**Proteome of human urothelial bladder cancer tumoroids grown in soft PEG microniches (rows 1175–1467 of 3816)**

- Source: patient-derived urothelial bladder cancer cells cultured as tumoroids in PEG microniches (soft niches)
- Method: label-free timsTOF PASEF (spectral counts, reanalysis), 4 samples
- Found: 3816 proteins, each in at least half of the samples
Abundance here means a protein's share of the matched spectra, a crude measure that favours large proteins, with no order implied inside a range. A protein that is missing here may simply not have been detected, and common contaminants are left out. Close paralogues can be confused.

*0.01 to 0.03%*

| gene | protein name |
| --- | --- |
| AAAS | Aladin |
| ABCC1 | Multidrug resistance-associated protein 1 |
| ABCE1 | ATP-binding cassette sub-family E member 1 |
| ACAA1 | 3-ketoacyl-CoA thiolase, peroxisomal |
| ACAT1 | Acetyl-CoA acetyltransferase, mitochondrial |
| ADA | Adenosine deaminase |
| ADK | Adenosine kinase |
| ADPGK | ADP-dependent glucokinase |
| ADRM1 | Proteasomal ubiquitin receptor ADRM1 |
| ADSS2 | Adenylosuccinate synthetase isozyme 2 |
| AGFG1 | Arf-GAP domain and FG repeat-containing protein 1 |
| AK1 | Adenylate kinase isoenzyme 1 |
| AKR1A1 | Aldo-keto reductase family 1 member A1 |
| ALDH9A1 | 4-trimethylaminobutyraldehyde dehydrogenase |
| ANAPC7 | Anaphase-promoting complex subunit 7 |
| AP2B1 | AP-2 complex subunit beta |
| API5 | Apoptosis inhibitor 5 |
| APRT | Adenine phosphoribosyltransferase |
| AQR | RNA helicase aquarius |
| ARF4 | ADP-ribosylation factor 4 |
| ARF6 | ADP-ribosylation factor 6 |
| ARFGAP1 | ADP-ribosylation factor GTPase-activating protein 1 |
| ARG2 | Arginase-2, mitochondrial |
| ARHGDIB | Rho GDP-dissociation inhibitor 2 |
| ARID1A | AT-rich interactive domain-containing protein 1A |
| ARPC3 | Actin-related protein 2/3 complex subunit 3 |
| ARPC4 | Actin-related protein 2/3 complex subunit 4 |
| ATP13A1 | Endoplasmic reticulum transmembrane helix translocase |
| ATP6V0D1 | V-type proton ATPase subunit d 1 |
| AUP1 | Lipid droplet-regulating VLDL assembly factor AUP1 |
| BAZ1B | Tyrosine-protein kinase BAZ1B |
| BCKDHA | 2-oxoisovalerate dehydrogenase subunit alpha, mitochondrial |
| BLMH | Bleomycin hydrolase |
| BMS1 | Ribosome biogenesis protein BMS1 homolog |
| BOP1 | Ribosome biogenesis protein BOP1 |
| BPNT1 | 3'(2'),5'-bisphosphate nucleotidase 1 |
| BROX | BRO1 domain-containing protein BROX |
| BSG | Basigin |
| CALD1 | Caldesmon |
| CAPNS1 | Calpain small subunit 1 |
| CAPZA2 | F-actin-capping protein subunit alpha-2 |
| CARMIL1 | F-actin-uncapping protein LRRC16A |
| CBX1 | Chromobox protein homolog 1 |
| CCDC6 | Coiled-coil domain-containing protein 6 |
| CCS | Copper chaperone for superoxide dismutase |
| CD44 | CD44 antigen |
| CDC42BPB | Serine/threonine-protein kinase MRCK beta |
| CDH1 | Cadherin-1 |
| CDK12 | Cyclin-dependent kinase 12 |
| CFL1 | Cofilin-1 |
| CGAS | Cyclic GMP-AMP synthase |
| CHORDC1 | Cysteine and histidine-rich domain-containing protein 1 |
| CLTA | Clathrin light chain A |
| CLUH | Clustered mitochondria protein homolog |
| CNOT9 | CCR4-NOT transcription complex subunit 9 |
| COASY | Bifunctional coenzyme A synthase |
| COIL | Coilin |
| COPS3 | COP9 signalosome complex subunit 3 |
| COPS5 | COP9 signalosome complex subunit 5 |
| CPSF2 | Cleavage and polyadenylation specificity factor subunit 2 |
| CPSF3 | Cleavage and polyadenylation specificity factor subunit 3 |
| CSNK2A2 | Casein kinase II subunit alpha' |
| CSTF3 | Cleavage stimulation factor subunit 3 |
| CTNNBL1 | Beta-catenin-like protein 1 |
| CTSB | Cathepsin B |
| CTSH | Pro-cathepsin H |
| CYCS | Cytochrome c |
| CYP51A1 | Lanosterol 14-alpha demethylase |
| DBN1 | Drebrin |
| DCAF1 | DDB1- and CUL4-associated factor 1 |
| DDB2 | DNA damage-binding protein 2 |
| DDX47 | Probable ATP-dependent RNA helicase DDX47 |
| DECR1 | 2,4-dienoyl-CoA reductase [(3E)-enoyl-CoA-producing], mitochondrial |
| DHCR24 | Delta(24)-sterol reductase |
| DHRS7 | Dehydrogenase/reductase SDR family member 7 |
| DHX16 | Pre-mRNA-splicing factor ATP-dependent RNA helicase DHX16 |
| DHX36 | ATP-dependent DNA/RNA helicase DHX36 |
| DLAT | Dihydrolipoyllysine-residue acetyltransferase component of pyruvate dehydrogenase complex, mitochondrial |
| DLG1 | Disks large homolog 1 |
| DNAJA3 | DnaJ homolog subfamily A member 3, mitochondrial |
| DNAJB11 | DnaJ homolog subfamily B member 11 |
| DNAJC8 | DnaJ homolog subfamily C member 8 |
| DNMT1 | DNA (cytosine-5)-methyltransferase 1 |
| DNTTIP2 | Deoxynucleotidyltransferase terminal-interacting protein 2 |
| DPM1 | Dolichol-phosphate mannosyltransferase subunit 1 |
| ECH1 | Delta(3,5)-Delta(2,4)-dienoyl-CoA isomerase, mitochondrial |
| EEF1E1 | Eukaryotic translation elongation factor 1 epsilon-1 |
| EIF2B1 | Translation initiation factor eIF2B subunit alpha |
| ELOC | Elongin-C |
| ERGIC2 | Endoplasmic reticulum-Golgi intermediate compartment protein 2 |
| ERLIN1 | Erlin-1 |
| ESF1 | ESF1 homolog |
| EXOC2 | Exocyst complex component 2 |
| FAM50A | Protein FAM50A |
| FKBP15 | FK506-binding protein 15 |
| FTH1 | Ferritin heavy chain |
| G3BP2 | Ras GTPase-activating protein-binding protein 2 |
| GALE | UDP-glucose 4-epimerase |
| GGCT | Gamma-glutamylcyclotransferase |
| GGH | Gamma-glutamyl hydrolase |
| GID8 | Glucose-induced degradation protein 8 homolog |
| GK | Glycerol kinase |
| GMDS | GDP-mannose 4,6 dehydratase |
| GNB1 | Guanine nucleotide-binding protein G(I)/G(S)/G(T) subunit beta-1 |
| GNS | N-acetylglucosamine-6-sulfatase |
| GRSF1 | G-rich sequence factor 1 |
| GSTK1 | Glutathione S-transferase kappa 1 |
| GSTM3 | Glutathione S-transferase Mu 3 |
| H1-0 | Histone H1.0 |
| H2AC4 | Histone H2A type 1-B/E |
| H3C1 | Histone H3.1 |
| HADH | Hydroxyacyl-coenzyme A dehydrogenase, mitochondrial |
| HEBP2 | Heme-binding protein 2 |
| HEXA | Beta-hexosaminidase subunit alpha |
| HIBADH | 3-hydroxyisobutyrate dehydrogenase, mitochondrial |
| HMGCS1 | Hydroxymethylglutaryl-CoA synthase, cytoplasmic |
| HNRNPA0 | Heterogeneous nuclear ribonucleoprotein A0 |
| HNRNPDL | Heterogeneous nuclear ribonucleoprotein D-like |
| HNRNPH2 | Heterogeneous nuclear ribonucleoprotein H2 |
| IDH3B | Isocitrate dehydrogenase [NAD] subunit beta, mitochondrial |
| IGF2BP2 | Insulin-like growth factor 2 mRNA-binding protein 2 |
| IK | Protein Red |
| IL1RN | Interleukin-1 receptor antagonist protein |
| ILVBL | 2-hydroxyacyl-CoA lyase 2 |
| IPO9 | Importin-9 |
| IRGQ | Immunity-related GTPase family Q protein |
| ISG15 | Ubiquitin-like protein ISG15 |
| ITCH | E3 ubiquitin-protein ligase Itchy homolog |
| JPT1 | Jupiter microtubule associated homolog 1 |
| JPT2 | Jupiter microtubule associated homolog 2 |
| KPNA3 | Importin subunit alpha-4 |
| LARP4B | La-related protein 4B |
| LPCAT2 | Lysophosphatidylcholine acyltransferase 2 |
| LSS | Lanosterol synthase |
| MACROH2A2 | Core histone macro-H2A.2 |
| MAP2K1 | Dual specificity mitogen-activated protein kinase kinase 1 |
| MAP2K3 | Dual specificity mitogen-activated protein kinase kinase 3 |
| MAPK14 | Mitogen-activated protein kinase 14 |
| MAT2B | Methionine adenosyltransferase 2 subunit beta |
| ME1 | NADP-dependent malic enzyme |
| METAP2 | Methionine aminopeptidase 2 |
| MMUT | Methylmalonyl-CoA mutase, mitochondrial |
| MRE11 | Double-strand break repair protein MRE11 |
| MRPL28 | Large ribosomal subunit protein bL28m |
| MRPL39 | Large ribosomal subunit protein mL39 |
| MRPL44 | Large ribosomal subunit protein mL44 |
| MRPS25 | Small ribosomal subunit protein mS25 |
| MRPS27 | Small ribosomal subunit protein mS27 |
| MRTO4 | mRNA turnover protein 4 homolog |
| MSH2 | DNA mismatch repair protein Msh2 |
| MTA2 | Metastasis-associated protein MTA2 |
| MTCH1 | Mitochondrial carrier homolog 1 |
| MTHFD1L | Monofunctional C1-tetrahydrofolate synthase, mitochondrial |
| MTHFD2 | Bifunctional methylenetetrahydrofolate dehydrogenase/cyclohydrolase, mitochondrial |
| MTPN | Myotrophin |
| MYDGF | Myeloid-derived growth factor |
| NAA50 | N-alpha-acetyltransferase 50 |
| NAP1L4 | Nucleosome assembly protein 1-like 4 |
| NCAPD2 | Condensin complex subunit 1 |
| NDRG1 | Protein NDRG1 |
| NDRG3 | Protein NDRG3 |
| NDUFA10 | NADH dehydrogenase [ubiquinone] 1 alpha subcomplex subunit 10, mitochondrial |
| NDUFB10 | NADH dehydrogenase [ubiquinone] 1 beta subcomplex subunit 10 |
| NDUFS3 | NADH dehydrogenase [ubiquinone] iron-sulfur protein 3, mitochondrial |
| NFKB2 | Nuclear factor NF-kappa-B p100 subunit |
| NFS1 | Cysteine desulfurase |
| NOL10 | Nucleolar protein 10 |
| NPLOC4 | Nuclear protein localization protein 4 homolog |
| NT5DC2 | 5'-nucleotidase domain-containing protein 2 |
| NUFIP2 | FMR1-interacting protein NUFIP2 |
| NUP37 | Nucleoporin Nup37 |
| NUP54 | Nucleoporin p54 |
| NUP62 | Nuclear pore glycoprotein p62 |
| NUP85 | Nuclear pore complex protein Nup85 |
| OXSR1 | Serine/threonine-protein kinase OSR1 |
| PABPN1 | Polyadenylate-binding protein 2 |
| PAFAH1B3 | Platelet-activating factor acetylhydrolase IB subunit alpha1 |
| PAK1IP1 | p21-activated protein kinase-interacting protein 1 |
| PCBP2 | Poly(rC)-binding protein 2 |
| PELP1 | Proline-, glutamic acid- and leucine-rich protein 1 |
| PFDN2 | Prefoldin subunit 2 |
| PFKM | ATP-dependent 6-phosphofructokinase, muscle type |
| PGM3 | Phosphoacetylglucosamine mutase |
| PIGT | GPI-anchor transamidase component PIGT |
| PMM2 | Phosphomannomutase 2 |
| PNPO | Pyridoxine-5'-phosphate oxidase |
| POFUT1 | GDP-fucose protein O-fucosyltransferase 1 |
| POLDIP3 | Polymerase delta-interacting protein 3 |
| PPIH | Peptidyl-prolyl cis-trans isomerase H |
| PPP1R7 | Protein phosphatase 1 regulatory subunit 7 |
| PRKD2 | Serine/threonine-protein kinase D2 |
| PRKRA | Interferon-inducible double-stranded RNA-dependent protein kinase activator A |
| PRPSAP2 | Phosphoribosyl pyrophosphate synthase-associated protein 2 |
| PSMA4 | Proteasome subunit alpha type-4 |
| PSMB2 | Proteasome subunit beta type-2 |
| PSMB3 | Proteasome subunit beta type-3 |
| PSMD4 | 26S proteasome non-ATPase regulatory subunit 4 |
| PSMD8 | 26S proteasome non-ATPase regulatory subunit 8 |
| PTGFRN | Prostaglandin F2 receptor negative regulator |
| PTK2 | Focal adhesion kinase 1 |
| PTPN23 | Tyrosine-protein phosphatase non-receptor type 23 |
| PUM3 | Pumilio homolog 3 |
| PUS7 | Pseudouridylate synthase 7 homolog |
| PWP2 | Periodic tryptophan protein 2 homolog |
| RAB35 | Ras-related protein Rab-35 |
| RAB3GAP2 | Rab3 GTPase-activating protein non-catalytic subunit |
| RAC1 | Ras-related C3 botulinum toxin substrate 1 |
| RAE1 | mRNA export factor RAE1 |
| RALA | Ras-related protein Ral-A |
| RFC4 | Replication factor C subunit 4 |
| RHOA | Transforming protein RhoA |
| RNPS1 | RNA-binding protein with serine-rich domain 1 |
| RPL13A | Large ribosomal subunit protein uL13 |
| RPL28 | Large ribosomal subunit protein eL28 |
| RPL32 | Large ribosomal subunit protein eL32 |
| RPL36 | Large ribosomal subunit protein eL36 |
| RPL38 | Large ribosomal subunit protein eL38 |
| RPL7L1 | Ribosomal protein uL30-like |
| RPS15A | Small ribosomal subunit protein uS8 |
| RPS24 | Small ribosomal subunit protein eS24 |
| S100A11 | Protein S100-A11 |
| S100A16 | Protein S100-A16 |
| SAP18 | Histone deacetylase complex subunit SAP18 |
| SARNP | SAP domain-containing ribonucleoprotein |
| SBDS | Ribosome maturation protein SBDS |
| SBNO1 | Protein strawberry notch homolog 1 |
| SCPEP1 | Retinoid-inducible serine carboxypeptidase |
| SCYL2 | SCY1-like protein 2 |
| SDHB | Succinate dehydrogenase [ubiquinone] iron-sulfur subunit, mitochondrial |
| SEC11A | Signal peptidase complex catalytic subunit SEC11A |
| SEC24A | Protein transport protein Sec24A |
| SEL1L | Protein sel-1 homolog 1 |
| SEPHS1 | Selenide, water dikinase 1 |
| SF1 | Splicing factor 1 |
| SH3BP1 | SH3 domain-binding protein 1 |
| SH3GLB2 | Endophilin-B2 |
| SLC16A3 | Monocarboxylate transporter 4 |
| SLC25A10 | Mitochondrial dicarboxylate carrier |
| SLFN5 | Schlafen family member 5 |
| SMU1 | WD40 repeat-containing protein SMU1 |
| SNRPA | U1 small nuclear ribonucleoprotein A |
| SNRPD1 | Small nuclear ribonucleoprotein Sm D1 |
| SNX1 | Sorting nexin-1 |
| SNX3 | Sorting nexin-3 |
| SPATS2L | SPATS2-like protein |
| SPTLC2 | Serine palmitoyltransferase 2 |
| SQSTM1 | Sequestosome-1 |
| SRM | Spermidine synthase |
| SRPRA | Signal recognition particle receptor subunit alpha |
| SRSF2 | Serine/arginine-rich splicing factor 2 |
| SRSF3 | Serine/arginine-rich splicing factor 3 |
| SRXN1 | Sulfiredoxin-1 |
| STOM | Stomatin |
| STRN | Striatin |
| SUPT6H | Transcription elongation factor SPT6 |
| SVIL | Supervillin |
| TAP1 | Antigen peptide transporter 1 |
| TBL1XR1 | F-box-like/WD repeat-containing protein TBL1XR1 |
| TBL3 | Transducin beta-like protein 3 |
| TCEA1 | Transcription elongation factor A protein 1 |
| TEX10 | Testis-expressed protein 10 |
| TFG | Protein TFG |
| THOC1 | THO complex subunit 1 |
| THOP1 | Thimet oligopeptidase |
| THUMPD1 | THUMP domain-containing protein 1 |
| TIMM50 | Mitochondrial import inner membrane translocase subunit TIM50 |
| TMEM165 | Putative divalent cation/proton antiporter TMEM165 |
| TMOD3 | Tropomodulin-3 |
| TOMM22 | Mitochondrial import receptor subunit TOM22 homolog |
| TPD52 | Tumor protein D52 |
| TPMT | Thiopurine S-methyltransferase |
| TUBB3 | Tubulin beta-3 chain |
| TXLNA | Alpha-taxilin |
| TXNDC12 | Thioredoxin domain-containing protein 12 |
| U2AF2 | Splicing factor U2AF 65 kDa subunit |
| UBAP2 | Ubiquitin-associated protein 2 |
| UBE2K | Ubiquitin-conjugating enzyme E2 K |
| UBE2L3 | Ubiquitin-conjugating enzyme E2 L3 |
| UBE2N | Ubiquitin-conjugating enzyme E2 N |
| UBE2O | (E3-independent) E2 ubiquitin-conjugating enzyme |
| UBQLN2 | Ubiquilin-2 |
| UQCRB | Cytochrome b-c1 complex subunit 7 |
| UTP14A | U3 small nucleolar RNA-associated protein 14 homolog A |
| UTP18 | U3 small nucleolar RNA-associated protein 18 homolog |
| UTP20 | Small subunit processome component 20 homolog |
| UTP4 | U3 small nucleolar RNA-associated protein 4 homolog |
| VBP1 | Prefoldin subunit 3 |
| VPS29 | Vacuolar protein sorting-associated protein 29 |
| WDHD1 | WD repeat and HMG-box DNA-binding protein 1 |
| WDR75 | WD repeat-containing protein 75 |
| XAB2 | Pre-mRNA-splicing factor SYF1 |
| XPO7 | Exportin-7 |
| ZYX | Zyxin |